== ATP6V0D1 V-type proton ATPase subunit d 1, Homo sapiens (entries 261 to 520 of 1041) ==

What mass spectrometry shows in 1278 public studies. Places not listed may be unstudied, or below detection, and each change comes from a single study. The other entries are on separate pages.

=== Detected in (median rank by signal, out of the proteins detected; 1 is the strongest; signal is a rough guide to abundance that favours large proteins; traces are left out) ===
HFF-1 cells (Homo sapiens with Monkeypox virus) [#1000 of 3000 (1 study)]
renal proximal tubular epithelial cells (Homo sapiens with BK polyomavirus) [#1700 of 7500 (1 study)]
sperm [#1300 of 4500 (6 studies, 730 to 1900)]
jejunal enteroids [#1600 of 6700 (1 study)]
pancreatic tumor [#1400 of 5100 (4 studies, 900 to 2100)]
DKFZ-BT66 cells [#1500 of 5700 (1 study)]
dental pulp stem cells [#1300 of 4400 (1 study)]
Huh7 cells (Homo sapiens with Severe acute respiratory syndrome coronavirus 2) [#1700 of 7600 (1 study)]
A2780 cells [#1700 of 7300 (3 studies, 940 to 1800)]
glioma stem cells [#1600 of 7000 (3 studies, 1500 to 1700)]
SU.86.86 cells [#1700 of 7900 (1 study)]
mesenchymal stem cells [#1400 of 4800 (4 studies, 480 to 2800)]
renal proximal tubular epithelial cells [#1700 of 7500 (1 study)]
T47D cells [#1300 of 4300 (8 studies, middle half 1100 to 1900)]
skin fibroblasts [#1300 of 4300 (8 studies, middle half 840 to 1800)]
THP-1 cells [#1400 of 4800 (17 studies, middle half 1200 to 1900)]
U-87 MG cells [#1400 of 5200 (4 studies, 490 to 1800)]
kidney cortex [#1300 of 4600 (2 studies, 700 to 2000)]
ARPE-19 cells [#1600 of 6600 (2 studies, 1100 to 2100)]
1411H cells [#900 of 2100 (1 study)]
Huh7 cells [#1700 of 7200 (11 studies, middle half 1200 to 1900)]
pancreatic ductal adenocarcinoma xenograft (Homo sapiens with Mus musculus) [#1000 of 2800 (1 study)]
mural thrombus [#830 of 1700 (1 study)]
iPSC-derived neuronal cells [#1700 of 7600 (1 study)]
cultured adipocytes [#1500 of 6000 (1 study)]
colorectal adenoma [#1400 of 5200 (2 studies, 1300 to 1600)]
SK-N-BE(2)-C cells [#1400 of 4700 (1 study)]
HFFF-TERT fibroblasts (Homo sapiens with Human betaherpesvirus 5) [#1700 of 7000 (2 studies, 960 to 2400)]
RPMI-8226 cells [#1600 of 6200 (2 studies, 1100 to 2100)]
SW480 cells [#1700 of 6900 (7 studies, 1100 to 2500)]
NCI-H2030 cells [#1500 of 5600 (2 studies, 900 to 2100)]
platelets [#1200 of 3500 (5 studies, 830 to 1800)]
bronchial epithelial cells (Homo sapiens with Severe acute respiratory syndrome coronavirus 2) [#1500 of 5400 (1 study)]
Huh7 cells (Homo sapiens with MERS coronavirus) [#1700 of 6900 (1 study)]
MCF10A cells [#1600 of 6000 (8 studies, middle half 1300 to 1900)]
CD4+ CAR-T cells [#1400 of 5100 (1 study)]
293T cells (Homo sapiens with Severe acute respiratory syndrome coronavirus 2) [#1800 of 7600 (1 study)]
skin [#1100 of 2900 (7 studies, 470 to 2700)]
CD8+ CAR-T cells [#1600 of 6400 (1 study)]
luminal progenitor cells [#1600 of 5800 (1 study)]
K562 cells [#1600 of 6000 (22 studies, middle half 1300 to 1900)]
BE(2)-C cells [#1500 of 5400 (2 studies, 1200 to 1800)]
bronchial epithelial cells (Homo sapiens with Severe acute respiratory syndrome-related coronavirus) [#1500 of 5400 (1 study)]
A431 cells [#1600 of 6200 (4 studies, 1500 to 2400)]
internal thoracic artery endothelial cells [#1100 of 3000 (1 study)]
H441 cells [#1800 of 7600 (3 studies, 1100 to 2400)]
hepatocyte-like cells [#1200 of 3300 (1 study)]
MCF-7 cells [#1400 of 4700 (29 studies, middle half 1100 to 1800)]
SH-SY5Y cells [#1800 of 7300 (14 studies, middle half 1500 to 1900)]
A375R cells [#1600 of 5600 (1 study)]
infected red blood cells (Plasmodium falciparum with Homo sapiens) [#910 of 1900 (1 study)]
saliva [#720 of 1200 (1 study)]
MM.1S cells [#1600 of 5600 (8 studies, middle half 1200 to 2100)]
pericytes (Homo sapiens with Severe acute respiratory syndrome coronavirus 2) [#1700 of 6500 (1 study)]
HMC3 cells [#1900 of 8100 (2 studies, 1600 to 2100)]
neural stem cells [#1900 of 8400 (2 studies, 1500 to 2300)]
HT-29 cells [#1800 of 7500 (5 studies, 1100 to 2400)]
T-REx-293 cells [#1800 of 7100 (2 studies)]
PeTa cells [#1300 of 3700 (1 study)]
MOLM-13 cells [#1800 of 7600 (2 studies, 1100 to 2600)]
lentoid bodies [#2000 of 8700 (1 study)]
RMG-1 cells [#1100 of 2500 (1 study)]
A549 cells (Homo sapiens with Influenza A virus) [#1800 of 7100 (4 studies, 1200 to 2600)]
rectal cancer [#1300 of 4000 (1 study)]
jejunal enterocytes [#1700 of 6200 (1 study)]
293T cells [#1600 of 5400 (2 studies, 1500 to 1700)]
gastric tumor stroma [#850 of 1500 (1 study)]
UPMM3 cells [#1200 of 3200 (1 study)]
A673 cells [#1700 of 5900 (2 studies, 1300 to 2000)]
KURAMOCHI cells [#1500 of 5100 (1 study)]
iPSC-derived astrocytes (Homo sapiens with JC polyomavirus) [#1900 of 7600 (1 study)]
fibroblasts (Homo sapiens with human cytomegalovirus) [#1800 of 6600 (1 study)]
cerebral organoids [#1600 of 5700 (8 studies, middle half 1400 to 1800)]
A549-hACE2 cells [#1800 of 6700 (1 study)]
LGG275 astrocytoma cells [#1600 of 5300 (1 study)]
2102Ep cells [#1200 of 3200 (1 study)]
neural progenitor cells [#1800 of 6500 (4 studies, 880 to 2500)]
LUHMES cells [#1500 of 4700 (2 studies, 1400 to 1600)]
embryonic stem cells [#1800 of 7100 (6 studies, 1200 to 3000)]
ovarian carcinoma [#1500 of 4400 (1 study)]
pericytes (Homo sapiens with Human immunodeficiency virus 1 with Severe acute respiratory syndrome coronavirus 2) [#1800 of 6500 (1 study)]
U2OS cells [#1600 of 5400 (17 studies, middle half 1400 to 2100)]
SUM159PT cells [#1700 of 5600 (5 studies, 1400 to 1900)]
iPS cells [#1400 of 3800 (4 studies, 1400 to 1900)]
LX-2 cells [#1900 of 7300 (2 studies, 1700 to 2100)]
A549-hACE2 cells (Homo sapiens with Severe acute respiratory syndrome coronavirus 2) [#1800 of 6700 (1 study)]
alveolar type 2 epithelial cells [#1100 of 2600 (1 study)]
iPSC-derived neural cells [#2100 of 8300 (1 study)]
THP-1 cells (Homo sapiens with Semliki Forest virus) [#1600 of 4900 (1 study)]
SCaBER cells [#1700 of 5400 (1 study)]
HGEK-16 gingival keratinocytes (Homo sapiens with Aggregatibacter actinomycetemcomitans) [#1300 of 3300 (1 study)]
HGEK-16 gingival keratinocytes (Homo sapiens with Aggregatibacter aphrophilus with Aggregatibacter actinomycetemcomitans) [#1300 of 3300 (1 study)]
SiHa cells [#860 of 1400 (1 study)]
KGN cells [#1500 of 4100 (3 studies, 960 to 1500)]
UPMM2 cells [#1200 of 3000 (1 study)]
RKO cells [#1900 of 7100 (4 studies, 1800 to 2200)]
HFFF-TERT fibroblasts (Homo sapiens with human cytomegalovirus) [#1700 of 5800 (1 study)]
A-498 cells [#1700 of 5300 (2 studies, 1500 to 1800)]
glioblastoma stem cells [#1200 of 2900 (2 studies, 990 to 1500)]
epithelium overlying fibroblastic foci [#1200 of 2500 (1 study)]
WI-38 cells [#1200 of 2500 (1 study)]
pleura [#1700 of 5500 (1 study)]
induced pluripotent stem cells [#2000 of 7500 (16 studies, middle half 1500 to 2600)]
A1847 cells [#1500 of 4400 (1 study)]
HEL cells [#1700 of 5500 (1 study)]
tumor pericytes [#1700 of 5600 (1 study)]
foreskin fibroblasts [#1300 of 3000 (3 studies, 960 to 1300)]
HL-60 cells [#1700 of 5500 (4 studies, 1200 to 2300)]
placental villi [#1300 of 3200 (1 study)]
pancreatic stellate cells [#1500 of 4200 (1 study)]
LM2 cells [#2000 of 7400 (1 study)]
epidermis [#1100 of 2100 (2 studies, 720 to 1400)]
MEG-01 cells [#2000 of 7300 (2 studies)]
CD8+ T cells [#1300 of 2900 (1 study)]
meibomian gland carcinoma cells [#1400 of 3800 (1 study)]
primary hepatocytes [#1700 of 5400 (2 studies)]
LPS141 cells [#1900 of 6600 (1 study)]
hepatic progenitor cells [#1400 of 3400 (1 study)]
U251 cells [#1700 of 5400 (3 studies, 1400 to 2100)]
HGEK-16 gingival keratinocytes (Homo sapiens with Aggregatibacter aphrophilus) [#1400 of 3300 (1 study)]
gastric tumor tissue immune cells [#960 of 1600 (1 study)]
urothelial tumoroids [#1500 of 3800 (1 study)]
liver spheroids [#1400 of 3700 (2 studies, 1000 to 1900)]
cultured cancer cells [#2200 of 8300 (1 study)]
HLE-B3 cells [#1600 of 4600 (1 study)]
NB4 cells [#1700 of 4900 (2 studies, 960 to 2400)]
low-grade serous ovarian cancer cells [#1400 of 3400 (1 study)]
testis [#1800 of 5700 (1 study)]
MRC-5 cells [#1400 of 3500 (1 study)]
Mono-Mac-6 cells [#1900 of 6000 (1 study)]
dermis [#1200 of 2500 (2 studies, 1100 to 1300)]
SaOS-2 cells [#2000 of 7000 (1 study)]
placental villi (Homo sapiens with Zika virus) [#1400 of 3200 (1 study)]
U1 cells (Homo sapiens with Human immunodeficiency virus 1) [#1900 of 6400 (1 study)]
CuFi-5 cells [#1500 of 3700 (1 study)]
SK-OV-3 cells [#1600 of 4400 (4 studies, 1300 to 2600)]
AML cells [#1800 of 5800 (4 studies, 870 to 2700)]
SW1710 cells [#1200 of 2500 (1 study)]
MCF7-TR cells [#1400 of 3100 (1 study)]
brain organoids (Homo sapiens with Oropouche virus) [#1800 of 5200 (1 study)]
PL-21 cells [#1800 of 5700 (1 study)]
NCI-H292 cells [#1900 of 6000 (1 study)]
hTERT RPE-1 cells [#2100 of 7100 (3 studies, 1500 to 2100)]
A549-ACE2 cells (Homo sapiens with Severe acute respiratory syndrome-related coronavirus) [#1800 of 5700 (1 study)]
SiHa cells (Homo sapiens with Human papillomavirus type 16) [#1500 of 3900 (1 study)]
EBC-1 cells [#2000 of 7100 (1 study)]
SKM-1 cells [#1900 of 6000 (1 study)]
trophoblast stem cells [#1800 of 5200 (2 studies, 1400 to 2200)]
HEK293 cells [#1900 of 6000 (45 studies, middle half 1400 to 2300)]
A549 cells [#1900 of 6300 (24 studies, middle half 1500 to 2700)]
Hs 578T cells [#1800 of 5600 (2 studies, 1200 to 2500)]
HEK293T cells [#1900 of 5700 (36 studies, middle half 1400 to 2500)]
metastatic tumor [#1100 of 2100 (1 study)]
SNU-423 cells [#2000 of 6600 (1 study)]
cultured breast cell line [#2100 of 6900 (1 study)]
lung alveoli [#1000 of 1700 (1 study)]
tubulointerstitium [#890 of 1300 (1 study)]
liver sinusoidal endothelial cells [#2000 of 6800 (1 study)]
colon organoids [#1400 of 3300 (3 studies, 1300 to 2000)]
ovarian tumor [#2100 of 7300 (3 studies, 1900 to 2600)]
colorectal tumor [#1600 of 4000 (5 studies, 1200 to 2100)]
SW1463 cells [#2300 of 8600 (1 study)]
placenta [#1100 of 2100 (2 studies, 840 to 1400)]
HK-2 cells [#1700 of 4600 (2 studies, 390 to 3000)]
HepG2 cells [#1900 of 6000 (20 studies, middle half 1500 to 2200)]
lymphoma cell lines [#2400 of 9100 (1 study)]
trophectoderm stem cells [#1400 of 3000 (1 study)]
TEX cells [#2100 of 6800 (1 study)]
skull [#1600 of 4200 (2 studies, 960 to 2300)]
H1299 cells [#2200 of 7300 (3 studies, 1900 to 3200)]
N/TERT keratinocytes [#1700 of 4700 (1 study)]
HGEK-16 gingival keratinocytes [#1400 of 3100 (1 study)]
acute myeloid leukemia cells [#1700 of 4300 (1 study)]
visceral adipose tissue [#1300 of 2500 (1 study)]
MV4-11 cells [#2100 of 6700 (5 studies, 1500 to 2700)]
nasal mucosa [#1600 of 4000 (1 study)]
Ramos cells [#2100 of 6600 (3 studies, 2000 to 4600)]
HSMM-C3 cells [#1600 of 4100 (1 study)]
SF188 cells [#1300 of 2800 (1 study)]
LN-229 cells [#1400 of 2900 (1 study)]
PC-3 cells [#2100 of 6400 (9 studies, middle half 1700 to 2200)]
pancreatic tumor epithelium [#1400 of 3200 (1 study)]
1BR3-hTERT cells [#2200 of 7400 (1 study)]
RPTEC/TERT1 cells [#1500 of 3300 (2 studies, 1400 to 1600)]
KYSE-270 cells [#2300 of 8300 (1 study)]
PLB-985 cells [#2000 of 5900 (1 study)]
bone marrow leukemic blasts [#1200 of 2200 (1 study)]
RT-112 cells [#1300 of 2600 (2 studies, 1200 to 1500)]
urinary bladder [#1700 of 4600 (1 study)]
LS174T cells [#1800 of 4700 (2 studies, 1500 to 2100)]
head and neck squamous cell carcinoma tumor [#2500 of 9200 (1 study)]
HCCLM3 cells [#2000 of 5800 (1 study)]
OMM2.3 cells [#1500 of 3300 (1 study)]
ovarian clear cell carcinoma cells [#2000 of 6100 (1 study)]
keratinocytes [#1700 of 4100 (6 studies, 840 to 2500)]
medulla oblongata [#1400 of 2900 (1 study)]
HaCaT cells [#2200 of 7100 (4 studies, 1100 to 3200)]
H4 cells [#1900 of 5100 (1 study)]
iPSC-derived cortical neurons [#1900 of 5500 (2 studies, 1500 to 2400)]
HCT116 cells [#2000 of 5700 (28 studies, middle half 1600 to 2300)]
Ishikawa cells [#1900 of 5400 (2 studies, 1900 to 2000)]
RPE1 cells [#1800 of 4600 (3 studies, 1500 to 2200)]
skin mast cells [#1400 of 2900 (1 study)]
Huh7 cells (Homo sapiens with SARS coronavirus) [#2100 of 6500 (1 study)]
Caco-2 cells (Homo sapiens with Severe acute respiratory syndrome coronavirus 2) [#1900 of 5200 (3 studies, 1500 to 2700)]
OECM-1 cells [#2200 of 6700 (1 study)]
ES-2 cells [#1900 of 4800 (1 study)]
vertebra bone marrow [#2000 of 5400 (1 study)]
LS180 cells [#2800 of 11000 (1 study)]
uterine fluid [#1300 of 2400 (1 study)]
HCC1937 cells [#1700 of 4100 (1 study)]
neuroepithelial stem cells [#1500 of 3200 (1 study)]
iPSC-derived cardiac cells [#2200 of 6800 (1 study)]
bone marrow reticulocytes [#1100 of 1700 (1 study)]
OKF6/TERT1 cells [#1700 of 4100 (1 study)]
intrahepatic cholangiocarcinoma cell lines [#1400 of 2700 (1 study)]
HFFF-TERT fibroblasts (Homo sapiens with Vaccinia virus) [#2300 of 6900 (2 studies, 1400 to 3100)]
DU145 cells [#2100 of 6200 (2 studies, 1700 to 2500)]
lung [#1600 of 3400 (9 studies, middle half 1100 to 1700)]
HFFF-TERT fibroblasts [#2300 of 6900 (2 studies, 1400 to 3100)]
mobilized peripheral blood CD34+ cells [#2500 of 8300 (1 study)]
urine [#1300 of 2100 (2 studies, 1100 to 1400)]
HFE145 cells [#1300 of 2400 (1 study)]
sonicate fluid [#1400 of 2700 (1 study)]
RERF-LC-KJ cells [#1600 of 3300 (1 study)]
bone marrow mesenchymal stem cells [#1700 of 4000 (3 studies, 1200 to 1800)]
Jurkat cells [#2200 of 6700 (12 studies, middle half 1700 to 3200)]
urothelial cells [#2400 of 7500 (1 study)]
SNU-387 cells [#2200 of 6300 (2 studies, 1500 to 2900)]
articular chondrocytes [#2300 of 7200 (1 study)]
HBEC3-KT cells [#1900 of 4600 (1 study)]
BT-20 cells [#2100 of 6000 (2 studies, 1800 to 2500)]
cardiac organoids [#2000 of 5200 (2 studies, 1700 to 2300)]
urothelial cells (Homo sapiens with BK polyomavirus) [#2400 of 7500 (1 study)]
MDA-MB-468 cells [#2200 of 6200 (4 studies, 2100 to 4900)]
MUTZ-3 cells [#1800 of 4200 (1 study)]
UMRC-2 cells [#1400 of 2400 (1 study)]
myoblasts [#1600 of 3400 (1 study)]
HCA2 fibroblasts [#1200 of 2000 (1 study)]
SeAx cells [#1600 of 3500 (1 study)]
HT-1080 cells [#2000 of 5000 (5 studies, 1800 to 2700)]
HPNE cells [#2000 of 4900 (1 study)]
SK-HEP-1 cells [#1700 of 3600 (1 study)]
NALM-6 cells [#2500 of 8100 (1 study)]
honeycomb cyst airway [#1700 of 3500 (1 study)]
iPSC-derived podocytes [#1600 of 3400 (1 study)]
epithelial cells [#1500 of 2900 (1 study)]
adipose tissue mast cells [#1500 of 3000 (1 study)]
MIA PaCa-2 cells [#2200 of 6100 (9 studies, middle half 1700 to 2600)]
Hs 766T cells [#1400 of 2400 (2 studies, 1300 to 1500)]
A375 cells [#2200 of 6000 (13 studies, middle half 2000 to 2300)]
CD4+ T cells [#2500 of 7700 (2 studies, 1100 to 3900)]
skin-derived mast cells [#1800 of 4100 (1 study)]
ML-2 cells [#2200 of 5800 (1 study)]
H460 cells [#2300 of 6500 (1 study)]
IMR-32 cells [#1600 of 3200 (1 study)]
chronic lymphocytic leukemia cells [#1800 of 3800 (3 studies)]
H1944 cells [#1500 of 2700 (1 study)]
OVCAR-8 cells [#2300 of 6300 (2 studies, 2200 to 2400)]
RH36 cells [#1900 of 4300 (1 study)]